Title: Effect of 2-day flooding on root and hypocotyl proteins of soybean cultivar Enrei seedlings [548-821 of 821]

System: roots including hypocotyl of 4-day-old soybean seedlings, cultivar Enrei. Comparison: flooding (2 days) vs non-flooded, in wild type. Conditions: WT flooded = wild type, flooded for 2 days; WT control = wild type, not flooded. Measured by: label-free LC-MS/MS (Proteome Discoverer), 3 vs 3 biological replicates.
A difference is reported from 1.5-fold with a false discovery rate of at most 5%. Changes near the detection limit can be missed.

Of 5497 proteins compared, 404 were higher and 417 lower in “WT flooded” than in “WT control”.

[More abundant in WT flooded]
symbol,accession,name,fold change,consistent replicates,q
GLYMA_13G189500,I1M0K3,Cysteine proteinase inhibitor,1.8×,3/3,0.002
LOC100814740,I1KJ35,Beta-glucosidase,1.8×,3/3,0.05
LOC100305749,C6SWI0,Thioredoxin domain-containing protein,1.8×,3/3,0.008
MP2,Q39871,Late embryongenesis abundant protein,1.8×,3/3,0.01
LOC100500613,C6T294,zf-Tim10_DDP domain-containing protein,1.8×,3/3,0.05
LOC100781246,I1MMH5,Pectin acetylesterase,1.8×,3/3,0.05
LOC100816887,I1KYL4,ER membrane protein complex subunit 3,1.8×,3/3,0.01
LOC100037476,A1YZE0,"Starch synthase, chloroplastic/amyloplastic",1.8×,3/3,0.02
LOC100796732,I1NEU8,Aminotran_5 domain-containing protein,1.8×,3/3,0.02
LOC100793045,I1LSS9,NAD(P)H dehydrogenase (quinone),1.8×,3/3,0.02
LOC100788381,I1J7C8,Peptidase_M24 domain-containing protein,1.8×,3/3,0.002
LOC100804156,I1LGL4,CAF17 C-terminal domain-containing protein,1.8×,3/3,0.01
GLYMA_13G237700,I1M222,Maturation protein pPM32,1.8×,3/3,0.03
B1ACD0,B1ACD0,Kunitz trypsin inhibitor p20-1-like protein,1.8×,3/3,0.03
C6T2S4,C6T2S4,small monomeric GTPase,1.8×,3/3,0.009
LOC100796499,K7MQM3,C2 domain-containing protein,1.7×,3/3,0.01
LOC100800084,I1JUR5,S5 DRBM domain-containing protein,1.7×,3/3,0.02
GLYMA_07G046000,K7KZN7,Pectinesterase,1.7×,3/3,0.006
LOC732637,Q39873,Lea protein,1.7×,3/3,0.03
LOC100797487,I1KEY3,J domain-containing protein,1.7×,3/3,0.03
LOC100305847,C6SWV3,Uncharacterized protein,1.7×,3/3,0.001
GLYMA_04G108100,I1JLY3,Peptidylprolyl isomerase,1.7×,3/3,0.05
LOC100809596,I1KV60,RuvB-like helicase,1.7×,3/3,0.01
LOC100800540,I1L0S5,"Outer envelope pore protein 16-2, chloroplastic",1.7×,3/3,0.01
LOC100776762,I1KCD7,Cell division cycle protein 48 homolog,1.7×,3/3,0.04
LOC100791830,I1LPC3,Isoleucyl-tRNA synthetase,1.7×,3/3,0.02
LOC100794313,C6T9Z5,"Formate dehydrogenase, mitochondrial",1.7×,3/3,0.008
C6T1E1,C6T1E1,t-SNARE coiled-coil homology domain-containing protein,1.7×,3/3,0.008
LOC100782387,I1LBM1,Pentacotripeptide-repeat region of PRORP domain-containing protein,1.7×,3/3,0.01
LOC100809773,I1JAU2,Heat shock 70 kDa protein 8,1.7×,3/3,0.01
LOC100818493,Q84ZV2,BolA-like protein,1.7×,3/3,0.01
LOC100819289,I1N610,Procollagen-proline 4-dioxygenase,1.7×,3/3,0.005
C6SZR4,C6SZR4,glutathione transferase,1.7×,3/3,0.002
GSTF7,I1L7W8,Glutathione transferase,1.7×,3/3,0.04
LOC100786288,I1MYV2,SAP domain-containing protein,1.7×,3/3,0.009
LOC100811435,K7MXK9,Hydrolase_4 domain-containing protein,1.7×,3/3,0.05
LOC100500562,C6T244,Trm112p-like protein,1.7×,3/3,0.04
LOC100803385,K7K2H1,Nsp1_C domain-containing protein,1.7×,3/3,0.02
LOC100500499,C6T1X7,Early nodulin-93-like,1.7×,3/3,0.02
LOC100786241,I1JA23,Phospholipase D,1.7×,3/3,0.02
LOC102663960,I1MU56,galactinol--sucrose galactosyltransferase,1.7×,3/3,0.007
GLYMA_05G058100,A0A0R0JRB0,L-lactate dehydrogenase,1.7×,3/3,0.003
LOC100306624,C6T078,60S ribosomal protein L35,1.7×,3/3,0.01
LOC100819324,I1JZT5,Plasma membrane ATPase,1.7×,3/3,0.05
LOC100784911,I1JV20,Protein odr-4 homolog,1.7×,3/3,0.04
LOC100788717,K7MBG3,Sucrose synthase,1.7×,3/3,0.01
LOC100777616,K7KWK9,Nuclear pore complex protein NUP205,1.7×,3/3,0.01
LOC100816975,I1LGI3,RanBD1 domain-containing protein,1.7×,3/3,0.04
LOC100812734,I1NG02,Thioredoxin domain-containing protein,1.7×,3/3,0.02
LOC100803110,C6T8S2,U2A'/phosphoprotein 32 family A C-terminal domain-containing protein,1.7×,3/3,0.05
LOC100818893,K7LJP8,Protein MON2 homolog,1.7×,3/3,0.01
LOC100779176,I1JMK6,Glycosyltransferase,1.7×,3/3,0.03
LOC100803974,C6T8Y6,AB hydrolase-1 domain-containing protein,1.7×,3/3,0.03
LOC100306274,I1JVB1,Uncharacterized protein,1.7×,3/3,0.02
LOC100815506,I1MUN3,Nop domain-containing protein,1.7×,3/3,0.007
C6SW70,C6SW70,Ribosomal protein L30 ferredoxin-like fold domain-containing protein,1.6×,3/3,0.04
LOC100785256,I1JS10,Fiber protein Fb11,1.6×,3/3,0.007
LOC100791570,I1JDD2,RRM domain-containing protein,1.6×,3/3,0.05
LOC100820242,K7KUE2,DEP domain-containing protein,1.6×,3/3,0.04
LOC100805745,I1JQD8,UBA domain-containing protein,1.6×,3/3,0.03
C6SYQ5,C6SYQ5,GLTP domain-containing protein,1.6×,3/3,0.009
GLYMA_02G090800,I1JDM8,W2 domain-containing protein,1.6×,3/3,0.03
Lx3,B3TDK6,Lipoxygenase,1.6×,3/3,0.009
LOC100781302,C6TCX5,Peptidase_M24 domain-containing protein,1.6×,3/3,0.05
LOC100782242,I1JU82,Clp R domain-containing protein,1.6×,3/3,0.02
LOC100787986,A0A0R4J3P8,Peptidase_M24 domain-containing protein,1.6×,3/3,0.004
LOC100810722,C6TDW7,Uncharacterized protein,1.6×,3/3,0.008
LOC100775661,I1K811,Uncharacterized protein,1.6×,3/3,0.02
SNAP14,I1M7N8,Uncharacterized protein,1.6×,3/3,0.05
LOC100804119,C6TJT0,DUF642 domain-containing protein,1.6×,3/3,0.02
MLO,A0A0R0GXL3,MLO-like protein,1.6×,3/3,0.01
C6TK48,C6TK48,Uncharacterized protein,1.6×,3/3,0.03
LOC100799053,K7KPN5,PPR_long domain-containing protein,1.6×,3/3,0.02
PNC1,B6ZJZ9,Peroxisomal adenine nucleotide carrier 1,1.6×,3/3,0.03
LOC100527731,C6T588,Bet_v_1 domain-containing protein,1.6×,3/3,0.04
LOC100818233,I1LQR8,Osmotin-like protein,1.6×,3/3,0.01
LOC100789914,K7KWZ7,PPM-type phosphatase domain-containing protein,1.6×,3/3,0.01
TENA_E,Q9SWB6,Probable bifunctional TENA-E protein,1.6×,3/3,0.001
LOC100775954,I1LES5,PB1 domain-containing protein,1.6×,3/3,0.03
LOC100782529,I1MTZ8,Tr-type G domain-containing protein,1.6×,3/3,0.03
LOC100803241,A0A0R0LA35,Epimerase domain-containing protein,1.6×,3/3,0.02
LOC100788164,I1M984,Aspartate--tRNA ligase,1.6×,3/3,0.008
LOC100816053,I1JE17,Glycosyltransferase,1.6×,3/3,0.01
LOC100789789,I1KYU6,"Alpha-1,4 glucan phosphorylase",1.6×,3/3,0.02
LOC100805734,C6T770,RING-type domain-containing protein,1.6×,3/3,0.02
GLYMA_10G067500,A0A0R0I177,Pyr_redox_2 domain-containing protein,1.6×,3/3,0.005
C6SZZ1,C6SZZ1,Translocon-associated protein subunit beta,1.6×,3/3,0.006
LOC100809656,I1LAX4,Glutamyl-tRNA synthetase,1.6×,3/3,0.02
LOC100798067,I1J7G5,Phosphatidylethanolamine-binding protein,1.6×,3/3,0.003
LOC100809212,I1MHF8,Tubulin--tyrosine ligase-like protein 12 SET-like domain-containing protein,1.6×,3/3,0.03
LOC100795007,I1KBB6,4-alpha-glucanotransferase,1.6×,3/3,0.03
LOX2,I1M596,Lipoxygenase,1.6×,3/3,0.02
LOC100819808,I1N5M3,"Elongation factor Ts, mitochondrial",1.6×,3/3,0.02
LOC100790371,I1LCQ1,Pyruvate kinase,1.6×,3/3,0.002
PM34,Q9LLQ6,Seed maturation protein PM34,1.6×,3/3,0.002
C6T9B7,C6T9B7,FYVE-type domain-containing protein,1.6×,3/3,0.02
SG-9,I1MKT8,Glycosyltransferase,1.6×,3/3,0.02
LOC100806914,K7MGK0,AP-4 complex subunit epsilon,1.6×,3/3,0.009
GLYMA_12G017100,I1LP68,Bet_v_1 domain-containing protein,1.6×,3/3,0.005
LOC100527071,C6T374,VOC domain-containing protein,1.6×,3/3,0.009
LOC100811968,I1NAA0,Translin,1.5×,3/3,0.02
LOC100787885,I1LA46,EF-hand domain-containing protein,1.5×,3/3,0.005
GLYMA_08G252600,A0A368UHY2,Auxin transport protein BIG,1.5×,3/3,0.006
LOC100804602,I1KYG2,C2 domain-containing protein,1.5×,3/3,0.02
LOC100779608,I1M860,TOG domain-containing protein,1.5×,3/3,0.03
LOC100796064,I1KBB9,OBG-type G domain-containing protein,1.5×,3/3,0.03
LOC100804873,K7LRS0,Bac_surface_Ag domain-containing protein,1.5×,3/3,0.05
C6TB70,C6TB70,Peroxiredoxin,1.5×,3/3,0.009
LOC100792137,I1LG74,UDP-glucose 4-epimerase,1.5×,3/3,0.04
LOC100811169,K7M6T0,Macro domain-containing protein,1.5×,3/3,0.04
LOC100786456,A0A0R0F1L5,Tropinone reductase I,1.5×,3/3,0.05
LOC100785758,I1L0E5,Ubiquitin,1.5×,3/3,0.009
C6T199,C6T199,zf-Tim10_DDP domain-containing protein,1.5×,3/3,0.02
LOC100804017,A0A0R4J3C5,alanine--glyoxylate transaminase,1.5×,3/3,0.05
GLYMA_15G170200,I1MH79,Translation machinery-associated protein 22,1.5×,3/3,0.02
LOC100807909,I1K4M7,MICOS complex subunit MIC60,1.5×,3/3,0.02
LOC100815639,C6TFT8,Annexin,1.5×,3/3,0.05
LOC100305531,C6SVI1,V-type proton ATPase subunit F,1.5×,3/3,0.009
LOC100813542,I1MRJ8,3-hydroxyacyl-CoA dehydrogenase,1.5×,3/3,0.04
LOC100818528,K7K780,LisH domain-containing protein,1.5×,3/3,0.03
HSP70,I1MT10,Heat shock 70 kDa protein,1.5×,3/3,0.003

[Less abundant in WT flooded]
gene,protein id,protein,fold change,consistent replicates,q
LOC100806101,A0A0R0HDJ7,L-ascorbate peroxidase,1.9×,3/3,0.05
C6T447,C6T447,Ras-related protein Rab11A,1.9×,3/3,0.04
GRP,Q9SWA8,Glycine-rich RNA-binding protein,1.9×,3/3,0.004
LOC100784806,I1M712,Oxygen-evolving enhancer protein 2,1.9×,3/3,0.04
GLYMA_02G277700,I1JIV1,Phytocyanin domain-containing protein,1.9×,3/3,0.006
LOC100527407,C6T487,DUF1068 domain-containing protein,1.9×,3/3,0.007
SOYAP2,I1NBM7,Aspartic proteinase,1.9×,3/3,0.003
LOC100797670,I1KFE9,Uncharacterized protein,1.9×,3/3,0.005
GLYMA_09G134500,I1L340,C2 domain-containing protein,1.9×,3/3,0.02
LOC100817430,A0A0R0IIS3,Cas1_AcylT domain-containing protein,1.9×,3/3,0.03
C6SVC7,C6SVC7,Fiber protein Fb34,1.9×,3/3,0.009
Soy117,Q96446,Actin,1.9×,3/3,0.005
GLYMA_09G169400,I1L3Z7,Transmembrane 9 superfamily member,1.9×,3/3,0.002
LOC100305551,C6SVL3,Phytocyanin domain-containing protein,1.8×,3/3,0.04
LOC100792002,I1LXW3,Transmembrane 9 superfamily member,1.8×,3/3,0.03
CYP72A67,I1KW78,Cytochrome P450 monooxygenase,1.8×,3/3,0.04
LOC100789913,A0A0R4J508,Expansin,1.8×,3/3,0.04
LOC100810976,K7L3Q8,CBS domain-containing protein,1.8×,3/3,0.009
LOC100806753,I1MXA0,Fructan 6-exohydrolase,1.8×,3/3,0.01
LOC100807062,K7M429,O-fucosyltransferase family protein,1.8×,3/3,0.0009
C6T7J2,C6T7J2,Vesicle-associated membrane protein 714,1.8×,3/3,0.04
LOC100792317,I1L8V8,60S ribosomal protein L12,1.8×,3/3,0.03
C6T1F3,C6T1F3,F1F0-ATPase inhibitor protein,1.8×,3/3,0.03
GLYMA_06G141300,I1KB60,NAB domain-containing protein,1.8×,3/3,0.04
LOC100811537,K7MCL5,Flavin-containing monooxygenase,1.8×,3/3,0.03
LOC100800560,I1JHV7,Gnk2-homologous domain-containing protein,1.8×,3/3,0.02
LOC100797258,C6TJF9,Ras-related protein RABA2a,1.8×,3/3,0.01
C6TFS5,C6TFS5,Rieske domain-containing protein,1.8×,3/3,0.02
LOC100797117,I1K8W1,TPT domain-containing protein,1.8×,3/3,0.04
LOC100797376,I1L295,Transmembrane protein,1.8×,3/3,0.04
LOC100785637,A0A0R4J4S6,NADPH-protochlorophyllide oxidoreductase,1.8×,3/3,0.009
LOC100793680,C6THF2,Tobamovirus multiplication protein 2A,1.8×,3/3,0.02
LOC100802353,I1JIW1,Amidohydro-rel domain-containing protein,1.8×,3/3,0.004
LOC100814667,I1NAB2,ABC transporter B family member 1,1.8×,3/3,0.05
LOC100781644,I1MV80,Cupin_2 domain-containing protein,1.8×,3/3,0.04
LOC100816880,I1KUQ6,Lipoxygenase,1.8×,3/3,0.02
GLYMA_16G043500,A0A368UGT8,Apyrase,1.8×,3/3,0.007
C6SX29,C6SX29,ACT domain-containing protein,1.8×,3/3,0.03
SS,P13708,Sucrose synthase,1.8×,3/3,0.01
ALDH2B1,I1J5A5,Aldedh domain-containing protein,1.8×,3/3,0.004
LOC100499973,C6SYW1,Bet_v_1 domain-containing protein,1.8×,3/3,0.009
LOC100797636,I1LTS0,Arogenate dehydratase,1.8×,3/3,0.03
AIR12,C5HU39,AIR12,1.8×,3/3,0.03
LOC100801253,I1MT77,Uncharacterized protein,1.7×,3/3,0.04
LOC100790669,I1MPK1,BAHD acyltransferase DCR,1.7×,3/3,0.01
LOC100806281,A0A0R4J4L1,Epimerase domain-containing protein,1.7×,3/3,0.04
LOC100811753,C6TA28,Nucleoside diphosphate kinase,1.7×,3/3,0.02
LOC100784471,I1KRP1,Transmembrane 9 superfamily member,1.7×,3/3,0.001
C6T2V7,C6T2V7,Phytocyanin domain-containing protein,1.7×,3/3,0.03
C6T225,C6T225,Uncharacterized protein,1.7×,3/3,0.005
LOC100787165,A0A0R4J5M9,Cysteine proteinase,1.7×,3/3,0.003
LOC100792590,I1J940,RPW8 domain-containing protein,1.7×,3/3,0.01
LOC100785270,I1NBJ8,Pectin acetylesterase,1.7×,3/3,0.04
LOC100799931,G0T437,Purple acid phosphatase,1.7×,3/3,0.02
2ODDC23,A0A0R4J5R0,Homoarginine-6-hydroxylase 2-ODD-C23,1.7×,3/3,0.02
LOC100805158,I1L2C2,Transmembrane 9 superfamily member,1.7×,3/3,0.007
LOC100790013,C6TH50,Xyloglucan endotransglucosylase/hydrolase,1.7×,3/3,0.004
GLYMA_06G093600,A0A0R0JPL6,Peptidase A1 domain-containing protein,1.7×,3/3,0.02
LOC100801690,I1JL58,PRA1 family protein,1.7×,3/3,0.002
LOC102668537,A0A0R0EQE5,Methyltransferase,1.7×,3/3,0.02
LOC100802135,I1KSB7,(1->3)-beta-glucan endohydrolase,1.7×,3/3,0.04
GLYMA_11G170300,I1LLM7,Asparagine synthetase [glutamine-hydrolyzing],1.7×,3/3,0.02
LOC100787210,I1LN30,Adenosylhomocysteinase,1.7×,3/3,0.005
LOC100805941,I1LJH2,4-hydroxy-3-methylbut-2-enyl diphosphate reductase,1.7×,3/3,0.005
LOC100802937,I1LUM7,ALOG domain-containing protein,1.7×,3/3,0.008
LOC100797118,I1M1I9,CSC1-like protein ERD4,1.7×,3/3,0.04
LOC100800414,I1MZ96,Methyltransferase,1.7×,3/3,0.01
LOC100804422,I1MGZ2,Plasma membrane ATPase,1.7×,3/3,0.02
LOC100816312,I1KBK8,Methyltransferase PMT26,1.7×,3/3,0.006
LOC100797345,I1KYC6,Peptidase A1 domain-containing protein,1.7×,3/3,0.01
LOC100792055,K7L6B6,NAD(P)-bd_dom domain-containing protein,1.7×,3/3,0.01
GLYMA_06G020700,I1K7G0,Methyltransferase,1.7×,3/3,0.007
LOC100799487,I1MUX8,Beta-fructofuranosidase,1.7×,3/3,0.04
LOC100811383,I1MR83,DUF3700 domain-containing protein,1.7×,3/3,0.04
LOC100800630,I1K642,Uncharacterized protein,1.6×,3/3,0.03
LOC100800077,I1N8A2,Uncharacterized protein,1.6×,3/3,0.008
GLYMA_07G038800,I1KHB7,Germin-like protein,1.6×,3/3,0.002
GLYMA_12G232900,A0A0R0H975,Cytochrome f,1.6×,3/3,0.02
LOC100778892,I1K775,(1->3)-beta-glucan endohydrolase,1.6×,3/3,0.009
GLYMA_07G214700,I1KM16,caffeoyl-CoA O-methyltransferase,1.6×,3/3,0.0008
LOC100806987,A0A0R0HNL5,NAB domain-containing protein,1.6×,3/3,0.03
LOC100802215,I1LJG0,Glycosyltransferase,1.6×,3/3,0.02
PDH,Q6RUF9,Proline dehydrogenase,1.6×,3/3,0.02
LOC100499708,C6SVR0,Plastocyanin,1.6×,3/3,0.03
LOC100783037,A0A0R0GFB2,Beta-glucosidase,1.6×,3/3,0.04
LOC100778677,I1LU10,Uncharacterized protein,1.6×,3/3,0.007
LOC100799691,I1L7Z5,Peroxidase,1.6×,3/3,0.05
LOC100811247,I1JE07,caffeoyl-CoA O-methyltransferase,1.6×,3/3,0.02
LOC100794568,I1JJA3,non-specific serine/threonine protein kinase,1.6×,3/3,0.04
LOC100798459,C6TK33,"Triosephosphate isomerase, chloroplastic",1.6×,3/3,0.01
LOC100815413,I1K2B5,Subtilisin-like protease,1.6×,3/3,0.01
LOC100802842,I1KUJ7,GOST seven transmembrane domain-containing protein,1.6×,3/3,0.02
LOC100807919,I1K478,YTH domain-containing protein,1.6×,3/3,0.01
LOC100796142,I1JIC8,PRA1 family protein,1.6×,3/3,0.01
AOC5,F6KBT5,Allene-oxide cyclase,1.6×,3/3,0.04
LOC100777903,C6TMK6,AAI domain-containing protein,1.6×,3/3,0.05
LOC100792948,I1KUF1,Fn3_like domain-containing protein,1.6×,3/3,0.01
GND,I1N4U1,"6-phosphogluconate dehydrogenase, decarboxylating",1.6×,3/3,0.02
LOC100800306,C6TK68,TPT domain-containing protein,1.6×,3/3,0.02
C6THB9,C6THB9,Uncharacterized protein,1.6×,3/3,0.01
LOC100793973,A0A0R0GIU4,Peroxidase,1.6×,3/3,0.03
GLYMA_14G061500,A0A0R0GAK0,Uncharacterized protein,1.6×,3/3,0.04
GLYMA_15G192700,A0A368UJK6,Uncharacterized protein,1.6×,3/3,0.01
LOC100788197,I1KP02,CRAL-TRIO domain-containing protein,1.6×,3/3,0.02
GLYMA_09G189200,A0A0R0IG82,Aldedh domain-containing protein,1.6×,3/3,0.03
LOC100813308,I1K7Q8,NmrA domain-containing protein,1.6×,3/3,0.02
LOC100788069,K7MU41,Methyltransferase,1.6×,3/3,0.005
Pap3,Q6YGT9,Purple acid phosphatase,1.6×,3/3,0.003
LOC100804414,I1M658,Transmembrane 9 superfamily member,1.6×,3/3,0.009
LOC100500078,A0A0R0JQA9,X8 domain-containing protein,1.6×,3/3,0.02
LOC100793405,I1LU49,PKS_ER domain-containing protein,1.6×,3/3,0.02
B1NC19,B1NC19,Putative cysteine protease,1.6×,3/3,0.006
LOC100779534,I1JN48,DNA gyrase subunit B,1.6×,3/3,0.04
GLYMA_13G169500,I1M017,Peptidylprolyl isomerase,1.6×,3/3,0.02
GLYMA_15G087200,I1MEW6,SOR_SNZ domain-containing protein,1.6×,3/3,0.01
LOC100305635,C6SVZ6,AAI domain-containing protein,1.6×,3/3,0.04
LOC100802084,I1LZN1,Transmembrane 9 superfamily member,1.6×,3/3,0.03
GLYMA_16G045000,A0A0R0FLF0,Xyloglucan endotransglucosylase/hydrolase,1.6×,3/3,0.02
LOC100779945,I1LXH8,Protein GPR107,1.6×,3/3,0.01
GSTU59,Q9FQE7,Glutathione S-transferase GST 11,1.6×,3/3,0.04
LOC100809416,A0A0R4J5C5,Ketoreductase domain-containing protein,1.6×,3/3,0.02
C6TCI6,C6TCI6,Glutamate decarboxylase,1.6×,3/3,0.009
LOC100809241,I1MR41,Aminomethyltransferase,1.6×,3/3,0.04
GLYMA_13G119900,I1LYG4,t-SNARE coiled-coil homology domain-containing protein,1.6×,3/3,0.02
LOC100791799,I1LIV5,Delta(24)-sterol reductase,1.6×,3/3,0.003
LOC100811224,I1J8X9,NAD(P)H dehydrogenase (quinone),1.6×,3/3,0.03
GLYMA_02G136000,A0A0R4J2N9,Fe2OG dioxygenase domain-containing protein,1.6×,3/3,0.01
GLYMA_11G122700,I1LJJ4,Uncharacterized protein,1.6×,3/3,0.02
GLYMA_13G109700,I1LY51,Oxidored_FMN domain-containing protein,1.6×,3/3,0.01
LOC100789254,I1MQP2,"Mannan endo-1,4-beta-mannosidase",1.6×,3/3,0.03
LOC100791919,I1L5G4,Amidophosphoribosyltransferase,1.6×,3/3,0.005
LOC100815100,I1KPM9,TPR_REGION domain-containing protein,1.5×,3/3,0.03
LOC100781587,I1M6K2,C2 domain-containing protein,1.5×,3/3,0.04
LOC100819151,I1K1I6,Isocitrate dehydrogenase,1.5×,3/3,0.02
GLYMA_13G189800,A0A0R0GYY6,Abhydrolase_3 domain-containing protein,1.5×,3/3,0.01
LOC100820325,I1LBH6,Benzyl alcohol O-benzoyltransferase,1.5×,3/3,0.009
ALDH2C6,I1KQ30,Aldedh domain-containing protein,1.5×,3/3,0.01
LOC100780597,I1JM18,Transket_pyr domain-containing protein,1.5×,3/3,0.02
LOC100814440,I1L327,DUF862 domain-containing protein,1.5×,3/3,0.04
LOC100784963,I1M5C1,LEA_2 domain-containing protein,1.5×,3/3,0.02
4CL2,Q8S5C1,4-coumarate:CoA ligase isoenzyme 2,1.5×,3/3,0.02
LOC100793699,I1N1U5,Glycosyltransferase,1.5×,3/3,0.02
GLYMA_14G085800,I1M8Q5,Cysteine proteinase,1.5×,3/3,0.02
C6TFM6,C6TFM6,Peptidyl-prolyl cis-trans isomerase,1.5×,3/3,0.04
LOC100797019,I1JGU8,Phospho-2-dehydro-3-deoxyheptonate aldolase,1.5×,3/3,0.04
C6TDP2,C6TDP2,Longin domain-containing protein,1.5×,3/3,0.009
GLYMA_08G061200,A0A0R4J3V9,NAD(P)H dehydrogenase (quinone),1.5×,3/3,0.04
LOC100820195,A0A0R4J301,Endoglucanase,1.5×,3/3,0.009
GLYMA_07G258600,A0A0R0JIT8,TPT domain-containing protein,1.5×,3/3,0.02
LOC100819200,I1KSN3,YTH domain-containing protein,1.5×,3/3,0.02
LOC100779324,I1JI78,PH domain-containing protein,1.5×,3/3,0.02
GLYMA_12G151400,A0A0R0HFK6,Thioredoxin domain-containing protein,1.5×,3/3,0.05
LOC100797201,I1LCX7,RING-type E3 ubiquitin transferase,1.5×,3/3,0.05